Whole-cell proteome of Helicobacter cinaedi strain BAA-847 [1-363 of 1090]

Helicobacter cinaedi is a spiral-shaped, Gram-negative enterohepatic bacterium that can cause bacteremia in humans and turns macrophages into lipid-laden foam cells. Here the bacteria were grown under microaerophilic conditions in Columbia broth. Some were first passed through human blood-derived M1 macrophages, with gentamicin killing extracellular bacteria, and the intracellular survivors were then regrown in broth for a week. Whole-cell lysates were digested with trypsin and measured by label-free LC-MS/MS.

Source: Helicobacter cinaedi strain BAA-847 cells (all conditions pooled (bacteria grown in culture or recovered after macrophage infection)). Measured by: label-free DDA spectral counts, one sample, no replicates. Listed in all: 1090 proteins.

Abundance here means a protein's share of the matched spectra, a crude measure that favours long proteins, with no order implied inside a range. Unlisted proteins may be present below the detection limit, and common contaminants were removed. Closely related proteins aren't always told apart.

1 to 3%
  groEL (Chaperonin GroEL)
  rpoB (Multifunctional fusion protein)
  tuf (Elongation factor Tu)

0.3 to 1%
  acnB (Aconitate hydratase B)
  ahpC (26 kDa antigen)
  aspA (Aspartate ammonia-lyase)
  atpA (ATP synthase subunit alpha)
  atpD (ATP synthase subunit beta)
  bisC (Biotin sulfoxide reductase)
  cheA (histidine kinase)
  clpA (Chaperone protein ClpB)
  cysK_2 (Cysteine synthase)
  dnaK (Chaperone protein DnaK)
  flaA_1 (Flagellin)
  frdA (Fumarate reductase flavoprotein subunit)
  frdB (Fumarate reductase iron-sulfur subunit)
  ftsH_2 (ATP-dependent zinc metalloprotease FtsH)
  fusA (Elongation factor G)
  HCBAA847_0051 (Methyl-accepting chemotaxis protein)
  HCBAA847_0066 (DUF6815 domain-containing protein)
  HCBAA847_1083 (Ribonucleoside-diphosphate reductase)
  HCBAA847_1823 (Methyl-accepting chemotaxis protein)
  HCBAA847_2166 (YceI-like domain protein)
  HCBAA847_2314 (Isocitrate dehydrogenase)
  HCCG_01073 (PPIC-type PPIASE domain protein)
  htpG (Chaperone protein HtpG)
  hup (DNA-binding protein HU)
  ilvC (Ketol-acid reductoisomerase (NADP(+)))
  metE (5-methyltetrahydropteroyltriglutamate--homocysteine S-methyltransferase)
  napA (Nitrate reductase)
  nifS (cysteine desulfurase)
  ppsA (Phosphoenolpyruvate synthase)
  secA (Protein translocase subunit SecA)
  tsf (Elongation factor Ts)

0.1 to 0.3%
  A0AAI8MMC9 (Acyl-CoA hydrolase)
  accA (Acetyl-coenzyme A carboxylase carboxyl transferase subunit alpha)
  accC (Biotin carboxylase)
  ackA (Acetate kinase)
  acpP (Acyl carrier protein)
  adk (Adenylate kinase)
  alaS (Alanine--tRNA ligase)
  argG (Argininosuccinate synthase)
  argS (Arginine--tRNA ligase)
  asd (Aspartate-semialdehyde dehydrogenase)
  aspC (Aminotransferase)
  aspS (Aspartate--tRNA(Asp/Asn) ligase)
  atpF' (ATP synthase subunit b)
  atpG (ATP synthase gamma chain)
  atpH (ATP synthase subunit delta)
  bipA (Large ribosomal subunit assembly factor BipA)
  carB (Carbamoyl phosphate synthase large chain)
  cbpA (Co-chaperone-curved DNA binding protein)
  cfrA (Ferric receptor)
  cheY (Chemotaxis protein CheY)
  ciaB (Invasion antigen B)
  clpB (Chaperone protein ClpB)
  clpX (ATP-dependent Clp protease ATP-binding subunit ClpX)
  csn1 (CRISPR-associated endonuclease Cas9)
  cysS (Cysteine--tRNA ligase)
  czcB (Cobalt-zinc-cadmium resistance protein)
  dapB (4-hydroxy-tetrahydrodipicolinate reductase)
  dapD (2,3,4,5-tetrahydropyridine-2,6-dicarboxylate N-succinyltransferase)
  deaD (ATP-dependent RNA helicase)
  dnaA (Chromosomal replication initiator protein DnaA)
  dnaN (Beta sliding clamp)
  eno (Enolase)
  evpB (Type VI secretion protein, EvpB/VC_A0108 family)
  fabF (3-oxoacyl-[acyl-carrier-protein] synthase 2)
  fabG (3-oxoacyl-[acyl-carrier-protein] reductase)
  fba (Fructose-bisphosphate aldolase)
  fixN (cytochrome-c oxidase)
  fixO (Cb-type cytochrome C oxidase subunit II)
  fixP (Cytochrome c oxidase subunit III)
  flaB (Flagellin)
  fldA (Flavodoxin)
  flhF (Flagellar biosynthesis protein FlhF)
  ftnA (Ferritin)
  ftsA (Cell division protein FtsA)
  ftsH_1 (ATP-dependent metallopeptidase HflB)
  FtsK/SpoIIIE (DNA segregation ATPase)
  ftsZ (Cell division protein FtsZ)
  galU (UTP--glucose-1-phosphate uridylyltransferase)
  gap (Glyceraldehyde-3-phosphate dehydrogenase)
  gdhA (Glutamate dehydrogenase)
  glcD (Glycolate oxidase)
  glmS (Glutamine--fructose-6-phosphate aminotransferase [isomerizing])
  glnA (Glutamine synthetase)
  gltA (Citrate synthase)
  glyA (Serine hydroxymethyltransferase)
  glyS (Glycine--tRNA ligase beta subunit)
  gmd (GDP-mannose 4,6-dehydratase)
  groES (Co-chaperonin GroES)
  guaA (GMP synthase [glutamine-hydrolyzing])
  guaB (Inosine-5'-monophosphate dehydrogenase)
  gyrA (DNA gyrase subunit A)
  gyrB (DNA gyrase subunit B)
  HCBAA847_0061 (Adenine-specific DNA methylase)
  HCBAA847_0065 (Methyl-accepting transducer domain-containing protein)
  HCBAA847_0084 (Ubiquinol cytochrome c oxidoreductase)
  HCBAA847_0085 (Ubiquinol cytochrome c oxidoreductase)
  HCBAA847_0086 (YceI-like domain protein)
  HCBAA847_0111 (Malate oxidoreductase)
  HCBAA847_0116 (Outer membrane protein)
  HCBAA847_0117 (Cytochrome c biogenesis protein)
  HCBAA847_0271 (Zinc ribbon domain protein)
  HCBAA847_0288 (DUF262 domain-containing protein)
  HCBAA847_0305 (Iron-sulfur protein)
  HCBAA847_0350 (Alkyl hydroperoxide reductase subunit C/ Thiol specific antioxidant domain-containing protein)
  HCBAA847_0440 (Methyl-accepting transducer domain-containing protein)
  HCBAA847_0472 (Nitrogen fixation protein NifU)
  HCBAA847_0506 (Acyl-CoA dehydrogenase)
  HCBAA847_0507 (Phosphate ABC transporter substrate-binding protein)
  HCBAA847_0629 (CzcB-like barrel-sandwich hybrid domain-containing protein)
  HCBAA847_0630 (Acriflavine resistance protein)
  HCBAA847_0634 (Uncharacterized protein)
  HCBAA847_0635 (nitrite reductase (cytochrome)
  HCBAA847_0695 (D-alanyl-D-alanine-adding enzyme)
  HCBAA847_0715 (Lipoprotein)
  HCBAA847_0761 (Uncharacterized protein)
  HCBAA847_0762 (dTDP-6-deoxy-L-hexose 3-O-methyltransferase)
  HCBAA847_0796 (Outer membrane protein)
  HCBAA847_0825 (Nitroreducatase family protein)
  HCBAA847_0841 (DegT/DnrJ/EryC1/StrS family aminotransferase)
  HCBAA847_0854 (Arginine-binding periplasmic protein)
  HCBAA847_0869 (Fumarate hydratase)
  HCBAA847_0870 (Fumarate hydratase)
  HCBAA847_0936 (Amino acid ABC transporter)
  HCBAA847_0939 (DUF262 domain-containing protein)
  HCBAA847_0961 (Outer membrane protein)
  HCBAA847_0965 (Uncharacterized protein)
  HCBAA847_1063 (C4-dicarboxylate-binding periplasmic protein)
  HCBAA847_1113 (Arylsulfatase)
  HCBAA847_1133 (Outer membrane protein)
  HCBAA847_1196 (RNA-binding protein KhpB N-terminal domain-containing protein)
  HCBAA847_1200 (MotA/TolQ/ExbB proton channel domain-containing protein)
  HCBAA847_1247 (Carboxy-terminal processing protease)
  HCBAA847_1280 (Group 3 truncated hemoglobin ctb)
  HCBAA847_1288 (Methyl-accepting chemotaxis protein)
  HCBAA847_1320 (Peptidoglycan-associated lipoprotein)
  HCBAA847_1383 (Polymer-forming cytoskeletal family protein)
  HCBAA847_1429 (Restriction endonuclease EcoP15I)
  HCBAA847_1430 (site-specific DNA-methyltransferase (adenine-specific))
  HCBAA847_1455 (Gp5/Type VI secretion system Vgr protein OB-fold domain-containing protein)
  HCBAA847_1551 (Uncharacterized protein)
  HCBAA847_1759 (Methyl-accepting chemotaxis protein)
  HCBAA847_1799 (Response regulator receiver domain protein)
  HCBAA847_1831 (Methyl-accepting chemotaxis protein signaling domain protein)
  HCBAA847_1833 (Uncharacterized protein)
  HCBAA847_1840 (Outer membrane protein)
  HCBAA847_1903 (Peptidyl-prolyl cis-trans isomerase D)
  HCBAA847_1907 (Fibronectin type III domain protein)
  HCBAA847_1920 (Aspartyl/glutamyl-tRNA(Asn/Gln) amidotransferase subunit B)
  HCBAA847_1951 (Mec-2 family protein)
  HCBAA847_1967 (Lipoprotein)
  HCBAA847_2012 (Hemolysin secretion protein)
  HCBAA847_2073 (Probable ATP-binding protein YbiT)
  HCBAA847_2082 (CheW-like protein)
  HCBAA847_2110 (DUF465 domain-containing protein)
  HCBAA847_2141 (C4-dicarboxylate transporter DcuA)
  HCBAA847_2157 (Lipoprotein)
  HCBAA847_2185 (Methyl-accepting chemotaxis protein)
  HCBAA847_2187 (Enoyl-[acyl-carrier-protein] reductase)
  HCBAA847_2191 (site-specific DNA-methyltransferase (adenine-specific))
  HCBAA847_2192 (Type III restriction enzyme, res subunit)
  HCBAA847_2281 (site-specific DNA-methyltransferase (adenine-specific))
  HCBAA847_2291 (Monooxygenase)
  HCBAA847_2293 (Alkanesulfonate monooxygenase)
  HCCG_00097 (SPFH/Band 7/PHB domain protein)
  HCCG_00203 (YhdP central domain-containing protein)
  HCCG_00216 (Phospho-2-dehydro-3-deoxyheptonate aldolase)
  HCCG_00372 (UDP-glucose 6-dehydrogenase)
  HCCG_00641 (Pyridoxamine 5'-phosphate oxidase family protein)
  HCCG_00931 (Transporter, major facilitator family protein)
  HCCG_00966 (Molybdopterin oxidoreductase)
  HCCG_01102 (Methyltransferase domain protein)
  HCCG_01220 (Response regulator receiver domain protein)
  HCCG_01314 (50 kDa outer membrane protein)
  HCCG_01408 (Nitroreductase family protein)
  HCCG_01636 (Hydrolase, carbon-nitrogen family)
  HCCG_01685 (Iron-sulfur cluster carrier protein)
  HCCG_01726 (ABC transporter, substrate-binding protein, family 3)
  HCCG_01829 (CheW-like protein)
  HCCG_01998 (Uncharacterized protein)
  HCCG_02038 (HDOD domain protein)
  HCCG_02209 (Type VI secretion protein IcmF)
  hcp (Secreted protein)
  hemL (Glutamate-1-semialdehyde 2,1-aminomutase)
  hemN_1 (Coproporphyrinogen-III oxidase)
  hofD (Outer membrane protein)
  hrgA (HrgA protein)
  hsdR (Type I restriction enzyme endonuclease subunit)
  hslU (ATP-dependent protease ATP-binding subunit)
  hyaB (Membrane-bound hydrogenase 1 large subunit)
  ileS (Isoleucine--tRNA ligase)
  ilvD (Dihydroxy-acid dehydratase)
  ilvI (Acetolactate synthase)
  infB (Translation initiation factor IF-2)
  ispG (4-hydroxy-3-methylbut-2-en-1-yl diphosphate synthase (flavodoxin))
  katA (Catalase)
  lepB (Signal peptidase I)
  leuA (2-isopropylmalate synthase)
  leuS (Leucine--tRNA ligase)
  lon (Lon protease)
  LYS1 (Saccharopine dehydrogenase)
  lysC (Aspartokinase)
  lysS (Lysine--tRNA ligase)
  metC (Cystathionine beta-lyase)
  metG (Methionine--tRNA ligase)
  metK (S-adenosylmethionine synthase)
  metY (O-acetylhomoserine (Thiol)-lyase)
  mexB (Multidrug resistance protein)
  minD (Septum site-determining protein MinD)
  mnmA (tRNA-specific 2-thiouridylase MnmA)
  moeA_2 (Molybdopterin molybdenumtransferase)
  mqo (Probable malate:quinone oxidoreductase)
  mreB (Cell shape-determining protein MreB)
  murA (UDP-N-acetylglucosamine 1-carboxyvinyltransferase)
  murC (UDP-N-acetylmuramate--L-alanine ligase)
  murE (UDP-N-acetylmuramoyl-L-alanyl-D-glutamate--2,6-diaminopimelate ligase)
  ndk (Nucleoside diphosphate kinase)
  neuB (N-acetylneuraminate synthase)
  nuoG (NADH dehydrogenase subunit G)
  nusG (Transcription termination/antitermination protein NusG)
  oadA (Oxaloacetate decarboxylase alpha subunit)
  oorA (2-oxoglutarate-acceptor oxidoreductase subunit)
  oorB (2-oxoglutarate-acceptor oxidoreductase subunit OorB)
  pdxB (4-phosphoerythronate dehydrogenase)
  pdxJ (Pyridoxine 5'-phosphate synthase)
  pepA (Probable cytosol aminopeptidase)
  pepF (Oligoendopeptidase)
  pgk (Phosphoglycerate kinase)
  pheS (Phenylalanine--tRNA ligase alpha subunit)
  pheT (Phenylalanine--tRNA ligase beta subunit)
  plsX (Phosphate acyltransferase)
  pnp (Polyribonucleotide nucleotidyltransferase)
  polA (DNA polymerase I)
  porA (Pyruvate flavodoxin oxidoreductase subunit alpha)
  porB (Pyruvate flavodoxin oxidoreductase subunit beta)
  porD (Pyruvate flavodoxin oxidoreductase subunit delta)
  ppa (Inorganic pyrophosphatase)
  ppc (Phosphoenolpyruvate carboxylase)
  ppk (Polyphosphate kinase)
  ppk2 (ADP/GDP-polyphosphate phosphotransferase)
  ppx (Exopolyphosphatase)
  proA (Gamma-glutamyl phosphate reductase)
  proS (Proline--tRNA ligase)
  prpD (2-methylcitrate dehydratase)
  pseA (Truncated flagellin modification protein)
  pta (Phosphate acetyltransferase)
  purB (Adenylosuccinate lyase)
  purC (Phosphoribosylaminoimidazole-succinocarboxamide synthase)
  purF (Amidophosphoribosyltransferase)
  purH (Bifunctional purine biosynthesis protein PurH)
  purL (Phosphoribosylformylglycinamidine synthase subunit PurL)
  purM (Phosphoribosylformylglycinamidine cyclo-ligase)
  pyrD (Dihydroorotate dehydrogenase (quinone))
  pyrH (Uridylate kinase)
  recA (Protein RecA)
  rho (Transcription termination factor Rho)
  ribB (3,4-dihydroxy-2-butanone 4-phosphate synthase)
  rlpA (Probable endolytic peptidoglycan transglycosylase RlpA)
  rnj (Ribonuclease J)
  rny (Ribonuclease Y)
  rplA (Large ribosomal subunit protein uL1)
  rplB (Large ribosomal subunit protein uL2)
  rplD (Large ribosomal subunit protein uL4)
  rplE (Large ribosomal subunit protein uL5)
  rplJ (Large ribosomal subunit protein uL10)
  rplK (Large ribosomal subunit protein uL11)
  rplL (Large ribosomal subunit protein bL12)
  rplM (Large ribosomal subunit protein uL13)
  rplX (Large ribosomal subunit protein uL24)
  rplY (Large ribosomal subunit protein bL25)
  rpoA (DNA-directed RNA polymerase subunit alpha)
  rpoD (RNA polymerase sigma factor SigA)
  rpsA (Ribosomal protein S1)
  rpsB (Small ribosomal subunit protein uS2)
  rpsC (Small ribosomal subunit protein uS3)
  rpsD (Small ribosomal subunit protein uS4)
  rpsG (Small ribosomal subunit protein uS7)
  rpsM (Small ribosomal subunit protein uS13)
  rpsR (Small ribosomal subunit protein bS18)
  rpsZ (Small ribosomal subunit protein uS14)
  secD (Protein translocase subunit SecD)
  serA (D-3-phosphoglycerate dehydrogenase)
  slyD (Peptidyl-prolyl cis-trans isomerase)
  sodF (Superoxide dismutase)
  spoT (Guanosine-pyrophosphohydrolase)
  ssb (Single-stranded DNA-binding protein)
  thiC (Phosphomethylpyrimidine synthase)
  thrS (Threonine--tRNA ligase)
  tig (Trigger factor)
  tktA (Transketolase)
  tolB (Tol-Pal system beta propeller repeat protein TolB)
  tpx (Thiol peroxidase)
  trpB (Tryptophan synthase beta chain)
  trpE_2 (anthranilate synthase)
  trxA_2 (Thioredoxin)
  trxB_1 (Thioredoxin reductase)
  trxB_2 (Pyridine nucleotide-disulfide oxidoreductase)
  tyrS (Tyrosine--tRNA ligase)
  uvrA (UvrABC system protein A)
  valS (Valine--tRNA ligase)
  wlaK (Aminotransferase)
  yaeC (Lipoprotein)
  yaeT (Outer membrane protein assembly factor BamA)
  ychF (Ribosome-binding ATPase YchF)
  ygaG (S-ribosylhomocysteine lyase)
  yidC (Membrane protein insertase YidC)
  yigC (3-octaprenyl-4-hydroxybenzoate decarboxylase)

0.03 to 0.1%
  argD (Acetylornithine aminotransferase)
  cheW (CheW-like protein)
  czcA (Cobalt-zinc-cadmium resistance protein)
  dnaB (Replicative DNA helicase)
  efp (Elongation factor P)
  flgR (Transcriptional activator)
  fliF (Flagellar M-ring protein)
  ftsE (ABC transporter, ATP-binding protein)
  fur (Ferric uptake regulation protein)
  glmM_1 (Phosphoglucomutase/phosphomannomutase, alpha/beta/alpha domain II)
  gltX (Glutamate--tRNA ligase)
  HCBAA847_0304 (LUD domain-containing protein)
  HCBAA847_0396 (P-type Zn(2+) transporter)
  HCBAA847_0403 (Pyruvate flavodoxin oxidoreductase subunit gamma)
  HCBAA847_0420 (DUF3972 domain-containing protein)
  HCBAA847_0906 (Inner membrane protein)
  HCBAA847_0967 (Aspartate aminotransferase)
  HCBAA847_1001 (DnaJ domain-containing protein)
  HCBAA847_1016 (TonB-dependent receptor)
  HCBAA847_1173 (Flagellin modification protein A)
  HCBAA847_1215 (Zinc protease)
  HCBAA847_1439 (Uncharacterized protein)
  HCBAA847_1589 (DUF2974 domain-containing protein)
  HCBAA847_1601 (Type VI secretion protein, VC_A0114 family)
  HCBAA847_1986 (TrkA C-terminal domain protein)
  HCBAA847_2101 (Outer membrane autotransporter barrel domain protein)
  HCCG_00813 (Disulfide isomerase)
  HCCG_00825 (ATPase)
  HCCG_00891 (Peptidase M16 inactive domain protein)
  HCCG_01003 (Tetratricopeptide repeat protein)
  hisS (Histidine--tRNA ligase)
  hyaA (Hydrogenase-2 small chain)
  kdsA (2-dehydro-3-deoxyphosphooctonate aldolase)
  leuB (3-isopropylmalate dehydrogenase)
  ndh (NADH dehydrogenase)
  npd (2-nitropropane dioxygenase)
  nspC (Carboxynorspermidine/carboxyspermidine decarboxylase)
  pbpA (Penicillin-binding protein)
  pgi (Glucose-6-phosphate isomerase)
  prsA (Ribose-phosphate pyrophosphokinase)
  purA (Adenylosuccinate synthetase)
  purD (Phosphoribosylamine--glycine ligase)
  ribA (GTP cyclohydrolase-2)
  rpiB (Ribose-5-phosphate isomerase B)
  rplC (50S ribosomal protein L3)
  rplF (Large ribosomal subunit protein uL6)
  rplI (Large ribosomal subunit protein bL9)
  rplP (Large ribosomal subunit protein uL16)
  rpmC (Large ribosomal subunit protein uL29)
  serS (Serine--tRNA ligase)
  tolC (Outer membrane efflux protein)
  ttgA (Efflux transporter, RND family, MFP subunit)
  uvrB (UvrABC system protein B)

The most abundant proteins are those expected of a growing bacterium: elongation factors Tu, G and Ts, the chaperones GroEL, DnaK and HtpG, and ATP synthase subunits. Flagellin and several methyl-accepting chemotaxis receptors rank high, consistent with a motile, chemotactic organism. Fumarate reductase, nitrate reductase and a hydrogenase also rank high, fitting respiration under low oxygen. Spectral counting tends to favour large proteins, which may partly explain the high rank of the fused RNA polymerase subunit.